**MYEF2 Myelin expression factor 2, Chlorocebus sabaeus**

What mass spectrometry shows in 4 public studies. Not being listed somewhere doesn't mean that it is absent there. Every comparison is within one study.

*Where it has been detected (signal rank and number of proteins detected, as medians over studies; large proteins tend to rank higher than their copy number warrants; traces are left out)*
• Vero E6 cells (Chlorocebus sabaeus with Severe acute respiratory syndrome coronavirus 2); no. 850 of 4400 (3 studies, 450 to 1400)
• Vero E6 cells; no. 1200 of 5100 (2 studies, 840 to 1500)
• COS-7 cells; no. 1900 of 7900 (1 study)